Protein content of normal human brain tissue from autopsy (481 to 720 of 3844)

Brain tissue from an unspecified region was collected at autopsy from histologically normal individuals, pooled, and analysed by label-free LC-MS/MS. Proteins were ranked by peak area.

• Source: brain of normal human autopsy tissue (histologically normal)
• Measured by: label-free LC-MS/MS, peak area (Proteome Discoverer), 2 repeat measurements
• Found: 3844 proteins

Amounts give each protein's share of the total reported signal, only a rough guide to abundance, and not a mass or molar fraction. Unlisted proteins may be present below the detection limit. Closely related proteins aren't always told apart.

rank	gene	protein	amount (ppm)	found_in
481	SUMO2	Small ubiquitin-related modifier 2	260	2/2
482	SYT2	Synaptotagmin-2	250	2/2
483	UFM1	Ubiquitin-fold modifier 1	250	2/2
484	CLDN11	Claudin-11	250	2/2
485	PFKM	ATP-dependent 6-phosphofructokinase, muscle type	250	2/2
486	NDUFV2	NADH dehydrogenase [ubiquinone] flavoprotein 2, mitochondrial	250	2/2
487	ATP2A3	Sarcoplasmic/endoplasmic reticulum calcium ATPase 3	250	2/2
488	PPP2R1B	Serine/threonine-protein phosphatase 2A 65 kDa regulatory subunit A beta isoform	250	2/2
489	SV2A	Synaptic vesicle glycoprotein 2A	250	2/2
490	ATP5F1D	ATP synthase F(1) complex subunit delta, mitochondrial	250	2/2
491	HSPB1	Heat shock protein beta-1	250	2/2
492	CYCS	Cytochrome c	250	2/2
493	DSTN	Destrin	250	2/2
494	EIF4A2	Eukaryotic initiation factor 4A-II	250	2/2
495	ALDH1A2	Retinal dehydrogenase 2	250	2/2
496	AKR7A2	Aflatoxin B1 aldehyde reductase member 2	250	2/2
497	CAMKV	CaM kinase-like vesicle-associated protein	240	2/2
498	NID1	Nidogen-1	240	2/2
499	UBE2V2	Ubiquitin-conjugating enzyme E2 variant 2	240	2/2
500	ALDH1B1	Aldehyde dehydrogenase X, mitochondrial	240	2/2
501	GNG3	Guanine nucleotide-binding protein G(I)/G(S)/G(O) subunit gamma-3	240	1/2
502	MAG	Myelin-associated glycoprotein	240	2/2
503	UQCRH	Cytochrome b-c1 complex subunit 6, mitochondrial	240	2/2
504	EEF1G	Elongation factor 1-gamma	240	2/2
505	TMOD2	Tropomodulin-2	240	2/2
506	ETFA	Electron transfer flavoprotein subunit alpha, mitochondrial	240	2/2
507	RAB2B	Ras-related protein Rab-2B	240	2/2
508	OPCML	Opioid-binding protein/cell adhesion molecule	240	2/2
509	DNM1L	Dynamin-1-like protein	240	2/2
510	HNRNPD	Heterogeneous nuclear ribonucleoprotein D0	240	2/2
511	PDXK	Pyridoxal kinase	240	2/2
512	CANX	Calnexin	240	2/2
513	PRKCG	Protein kinase C gamma type	240	2/2
514	MTPN	Myotrophin	230	2/2
515	COTL1	Coactosin-like protein	230	2/2
516	CCDC88A	Girdin	230	1/2
517	IGHG1	Immunoglobulin heavy constant gamma 1	230	2/2
518	TCP1	T-complex protein 1 subunit alpha	230	2/2
519	ECHS1	Enoyl-CoA hydratase, mitochondrial	230	2/2
520	NRGN	Neurogranin	230	2/2
521	RNH1	Ribonuclease inhibitor	230	2/2
522	UQCR10	Cytochrome b-c1 complex subunit 9	230	2/2
523	PDIA3	Protein disulfide-isomerase A3	230	2/2
524	MYL6B	Myosin light chain 6B	230	2/2
525	PTPA	Serine/threonine-protein phosphatase 2A activator	230	2/2
526	NDUFV1	NADH dehydrogenase [ubiquinone] flavoprotein 1, mitochondrial	230	2/2
527	PDHA1	Pyruvate dehydrogenase E1 component subunit alpha, somatic form, mitochondrial	230	2/2
528	RHOG	Rho-related GTP-binding protein RhoG	230	2/2
529	AKR1B1	Aldo-keto reductase family 1 member B1	230	2/2
530	NAPA	Alpha-soluble NSF attachment protein	230	2/2
531	SFXN1	Sideroflexin-1	230	2/2
532	NDUFS2	NADH dehydrogenase [ubiquinone] iron-sulfur protein 2, mitochondrial	220	2/2
533	UQCRFS1P1	Putative cytochrome b-c1 complex subunit Rieske-like protein 1	220	2/2
534	NPTN	Neuroplastin	220	2/2
535	ALDH9A1	4-trimethylaminobutyraldehyde dehydrogenase	220	2/2
536	PADI2	Protein-arginine deiminase type-2	220	2/2
537	SDHA	Succinate dehydrogenase [ubiquinone] flavoprotein subunit, mitochondrial	220	2/2
538	MYL6	Myosin light polypeptide 6	220	2/2
539	PRKCA	Protein kinase C alpha type	220	2/2
540	ACTN2	Alpha-actinin-2	220	2/2
541	PPP1CB	Serine/threonine-protein phosphatase PP1-beta catalytic subunit	220	2/2
542	TMT1A	Thiol S-methyltransferase TMT1A	220	2/2
543	SYNJ1	Synaptojanin-1	210	2/2
544	PIP4K2A	Phosphatidylinositol 5-phosphate 4-kinase type-2 alpha	210	2/2
545	TPPP3	Tubulin polymerization-promoting protein family member 3	210	2/2
546	CRIP2	Cysteine-rich protein 2	210	2/2
547	DNAJC6	Auxilin	210	2/2
548	HEPACAM	Hepatic and glial cell adhesion molecule	210	2/2
549	ACTN3	Alpha-actinin-3	210	2/2
550	SELENBP1	Methanethiol oxidase	210	2/2
551	PSD3	PH and SEC7 domain-containing protein 3	210	2/2
552	ALDH1A1	Aldehyde dehydrogenase 1A1	210	2/2
553	CAPZA2	F-actin-capping protein subunit alpha-2	210	2/2
554	MAP1LC3B2	Microtubule-associated protein 1 light chain 3 beta 2	210	2/2
555	NDUFB10	NADH dehydrogenase [ubiquinone] 1 beta subcomplex subunit 10	210	2/2
556	PSAT1	Phosphoserine aminotransferase	210	2/2
557	AP2M1	AP-2 complex subunit mu	210	2/2
558	MARCKS	Myristoylated alanine-rich C-kinase substrate	210	2/2
559	GSTM5	Glutathione S-transferase Mu 5	210	2/2
560	FLOT2	Flotillin-2	210	2/2
561	KPNB1	Importin subunit beta-1	210	2/2
562	PRKCB	Protein kinase C beta type	210	2/2
563	PPP1CA	Serine/threonine-protein phosphatase PP1-alpha catalytic subunit	210	2/2
564	PPP1CC	Serine/threonine-protein phosphatase PP1-gamma catalytic subunit	210	2/2
565	HNRNPC	Heterogeneous nuclear ribonucleoproteins C1/C2	210	2/2
566	PDXP	Chronophin	210	2/2
567	RAB11B	Ras-related protein Rab-11B	210	2/2
568	MAOB	Amine oxidase [flavin-containing] B	210	2/2
569	KRAS	GTPase KRas	210	2/2
570	SPTBN2	Spectrin beta chain, non-erythrocytic 2	210	2/2
571	FXYD7	FXYD domain-containing ion transport regulator 7	200	2/2
572	ARPC4	Actin-related protein 2/3 complex subunit 4	200	2/2
573	HPRT1	Hypoxanthine-guanine phosphoribosyltransferase	200	2/2
574	IMPA1	Inositol monophosphatase 1	200	2/2
575	RAP1BL	Ras-related protein Rap-1b-like protein	200	2/2
576	PRRT2	Proline-rich transmembrane protein 2	200	2/2
577	OXR1	Oxidation resistance protein 1	200	2/2
578	RAB5B	Ras-related protein Rab-5B	200	2/2
579	AKR1B15	Aldo-keto reductase family 1 member B15	200	2/2
580	NDUFA9	NADH dehydrogenase [ubiquinone] 1 alpha subcomplex subunit 9, mitochondrial	200	2/2
581	FASN	Fatty acid synthase	200	2/2
582	ESD	S-formylglutathione hydrolase	200	2/2
583	S100A1	Protein S100-A1	200	2/2
584	LZTS1	Leucine zipper putative tumor suppressor 1	200	1/2
585	VPS35	Vacuolar protein sorting-associated protein 35	200	2/2
586	EIF4A1	Eukaryotic initiation factor 4A-I	190	2/2
587	CYC1	Cytochrome c1, heme protein, mitochondrial	190	2/2
588	HRAS	GTPase HRas	190	2/2
589	CCT6A	T-complex protein 1 subunit zeta	190	2/2
590	EZR	Ezrin	190	2/2
591	NIPSNAP2	Protein NipSnap homolog 2	190	2/2
592	NEDD8	Ubiquitin-like protein NEDD8	190	2/2
593	RIMBP2	RIMS-binding protein 2	190	1/2
594	ACTR3	Actin-related protein 3	190	2/2
595	ADD3	Gamma-adducin	190	2/2
596	NDUFS6	NADH dehydrogenase [ubiquinone] iron-sulfur protein 6, mitochondrial	190	2/2
597	MATR3	Matrin-3	190	2/2
598	DDAH2	Putative hydrolase DDAH2	190	2/2
599	HMGB1	High mobility group protein B1	190	2/2
600	APOA1	Apolipoprotein A-I	190	2/2
601	USP5	Ubiquitin carboxyl-terminal hydrolase 5	190	2/2
602	PAFAH1B1	Platelet-activating factor acetylhydrolase IB subunit beta	190	2/2
603	UQCRQ	Cytochrome b-c1 complex subunit 8	180	2/2
604	RAB5C	Ras-related protein Rab-5C	180	2/2
605	ADH5	Alcohol dehydrogenase class-3	180	2/2
606	CD59	CD59 glycoprotein	180	2/2
607	ANK3	Ankyrin-3	180	2/2
608	ATP5F1E	ATP synthase F(1) complex subunit epsilon, mitochondrial	180	2/2
609	PRPH	Peripherin	180	2/2
610	CYFIP2	Cytoplasmic FMR1-interacting protein 2	180	2/2
611	CYFIP1	Cytoplasmic FMR1-interacting protein 1	180	2/2
612	HNRNPH1	Heterogeneous nuclear ribonucleoprotein H	180	2/2
613	PGM1	Phosphoglucomutase-1	180	2/2
614	ARF4	ADP-ribosylation factor 4	180	2/2
615	PRKAR2B	cAMP-dependent protein kinase type II-beta regulatory subunit	180	2/2
616	DCLK1	Serine/threonine-protein kinase DCLK1	180	2/2
617	RPS5	Small ribosomal subunit protein uS7	180	2/2
618	ENOPH1	Enolase-phosphatase E1	180	2/2
619	NIPSNAP1	Protein NipSnap homolog 1	180	2/2
620	RPL23	Large ribosomal subunit protein uL14	180	2/2
621	MAP2K1	Dual specificity mitogen-activated protein kinase kinase 1	180	2/2
622	PAFAH1B2	Platelet-activating factor acetylhydrolase IB subunit alpha2	180	1/2
623	APOD	Apolipoprotein D	170	2/2
624	MAPRE3	Microtubule-associated protein RP/EB family member 3	170	2/2
625	VAPB	Vesicle-associated membrane protein-associated protein B/C	170	2/2
626	PLCB1	1-phosphatidylinositol 4,5-bisphosphate phosphodiesterase beta-1	170	2/2
627	RDX	Radixin	170	2/2
628	H1-1	Histone H1.1	170	2/2
629	H1-6	Histone H1t	170	2/2
630	ARL6IP1	ADP-ribosylation factor-like protein 6-interacting protein 1	170	2/2
631	SPTB	Spectrin beta chain, erythrocytic	170	2/2
632	HNRNPH2	Heterogeneous nuclear ribonucleoprotein H2	170	2/2
633	PAK1	Serine/threonine-protein kinase PAK 1	170	2/2
634	CALR	Calreticulin	170	2/2
635	MYO5A	Unconventional myosin-Va	170	2/2
636	NAPG	Gamma-soluble NSF attachment protein	170	2/2
637	SLC12A5	Solute carrier family 12 member 5	170	2/2
638	NHERF1	Na(+)/H(+) exchange regulatory cofactor NHE-RF1	170	2/2
639	RAB5A	Ras-related protein Rab-5A	170	2/2
640	CCT5	T-complex protein 1 subunit epsilon	170	2/2
641	CRYZ	Quinone oxidoreductase	170	2/2
642	COX7C	Cytochrome c oxidase subunit 7C, mitochondrial	170	1/2
643	FLOT1	Flotillin-1	170	2/2
644	IGHG3	Immunoglobulin heavy constant gamma 3	170	2/2
645	MAP1LC3A	Microtubule-associated protein 1 light chain 3 alpha	170	2/2
646	GNAZ	Guanine nucleotide-binding protein G(z) subunit alpha	170	2/2
647	ATP6V1D	V-type proton ATPase subunit D	170	2/2
648	ATP6V1C1	V-type proton ATPase subunit C 1	170	2/2
649	NCAM2	Neural cell adhesion molecule 2	170	2/2
650	CCT7	T-complex protein 1 subunit eta	170	2/2
651	ETFB	Electron transfer flavoprotein subunit beta	170	2/2
652	IDH3B	Isocitrate dehydrogenase [NAD] subunit beta, mitochondrial	170	2/2
653	ARL8B	ADP-ribosylation factor-like protein 8B	170	2/2
654	EEF2	Elongation factor 2	170	2/2
655	UGP2	UTP--glucose-1-phosphate uridylyltransferase	170	2/2
656	ACOT13	Acyl-coenzyme A thioesterase 13	160	2/2
657	CORO1A	Coronin-1A	160	2/2
658	MSN	Moesin	160	2/2
659	CYRIB	CYFIP-related Rac1 interactor B	160	2/2
660	HADHB	Trifunctional enzyme subunit beta, mitochondrial	160	2/2
661	KBTBD11	Kelch repeat and BTB domain-containing protein 11	160	2/2
662	PPP3R1	Calcineurin subunit B type 1	160	2/2
663	MAPRE2	Microtubule-associated protein RP/EB family member 2	160	2/2
664	GDAP1	Ganglioside-induced differentiation-associated protein 1	160	2/2
665	PRDX4	Peroxiredoxin-4	160	2/2
666	RPSA	Small ribosomal subunit protein uS2	160	2/2
667	ARHGAP1	Rho GTPase-activating protein 1	160	2/2
668	AARS1	Alanine--tRNA ligase, cytoplasmic	160	2/2
669	RUFY3	Protein RUFY3	160	2/2
670	EPB41L2	Band 4.1-like protein 2	160	2/2
671	PIN1	Peptidyl-prolyl cis-trans isomerase NIMA-interacting 1	160	2/2
672	DBN1	Drebrin	160	2/2
673	DLG4	Disks large homolog 4	160	2/2
674	PDIA6	Protein disulfide-isomerase A6	160	2/2
675	ARL6IP5	PRA1 family protein 3	160	2/2
676	CAPZB	F-actin-capping protein subunit beta	160	2/2
677	NDUFB11	NADH dehydrogenase [ubiquinone] 1 beta subcomplex subunit 11, mitochondrial	160	2/2
678	RABEP1	Rab GTPase-binding effector protein 1	160	2/2
679	ICAM5	Intercellular adhesion molecule 5	160	2/2
680	NNT	NAD(P) transhydrogenase, mitochondrial	150	2/2
681	DPYSL4	Dihydropyrimidinase-related protein 4	150	2/2
682	KIF5C	Kinesin heavy chain isoform 5C	150	2/2
683	KIF5A	Kinesin heavy chain isoform 5A	150	2/2
684	AKR1A1	Aldo-keto reductase family 1 member A1	150	2/2
685	GOLGA8F	Putative golgin subfamily A member 8F/8G	150	1/2
686	RAP1GDS1	Rap1 GTPase-GDP dissociation stimulator 1	150	2/2
687	ALDH1L1	Cytosolic 10-formyltetrahydrofolate dehydrogenase	150	2/2
688	CD93	Complement component C1q receptor	150	1/2
689	DECR1	2,4-dienoyl-CoA reductase [(3E)-enoyl-CoA-producing], mitochondrial	150	2/2
690	SARS1	Serine--tRNA ligase, cytoplasmic	150	2/2
691	BCAS1	Breast carcinoma-amplified sequence 1	150	2/2
692	ATP5ME	ATP synthase F(0) complex subunit e, mitochondrial	150	2/2
693	TPP1	Tripeptidyl-peptidase 1	150	2/2
694	EPB41	Protein 4.1	150	2/2
695	PPT1	Palmitoyl-protein thioesterase 1	150	2/2
696	SV2B	Synaptic vesicle glycoprotein 2B	150	2/2
697	OGDH	2-oxoglutarate dehydrogenase complex component E1	150	2/2
698	ARL8A	ADP-ribosylation factor-like protein 8A	150	2/2
699	CADPS	Calcium-dependent secretion activator 1	150	2/2
700	SLC25A13	Electrogenic aspartate/glutamate antiporter SLC25A13, mitochondrial	150	2/2
701	PACSIN2	Protein kinase C and casein kinase substrate in neurons protein 2	150	2/2
702	DBI	Acyl-CoA-binding protein	150	2/2
703	NRAS	GTPase NRas	150	2/2
704	PGD	6-phosphogluconate dehydrogenase, decarboxylating	150	2/2
705	H3-3A	Histone H3.3	140	2/2
706	SH3GLB2	Endophilin-B2	140	2/2
707	NDUFA2	NADH dehydrogenase [ubiquinone] 1 alpha subcomplex subunit 2	140	2/2
708	ATP8A1	Phospholipid-transporting ATPase IA	140	2/2
709	MPDZ	Multiple PDZ domain protein	140	1/2
710	NDUFA11	NADH dehydrogenase [ubiquinone] 1 alpha subcomplex subunit 11	140	2/2
711	PGM2L1	Glucose 1,6-bisphosphate synthase	140	2/2
712	APMAP	Adipocyte plasma membrane-associated protein	140	2/2
713	ILF2	Interleukin enhancer-binding factor 2	140	2/2
714	AHCYL1	S-adenosylhomocysteine hydrolase-like protein 1	140	2/2
715	AHCYL2	Adenosylhomocysteinase 3	140	2/2
716	COX7A1	Cytochrome c oxidase subunit 7A1, mitochondrial	140	2/2
717	HEBP1	Heme-binding protein 1	140	2/2
718	ECH1	Delta(3,5)-Delta(2,4)-dienoyl-CoA isomerase, mitochondrial	140	2/2
719	HNRNPA1	Heterogeneous nuclear ribonucleoprotein A1	140	2/2
720	AFG3L2	Mitochondrial inner membrane m-AAA protease component AFG3L2	140	2/2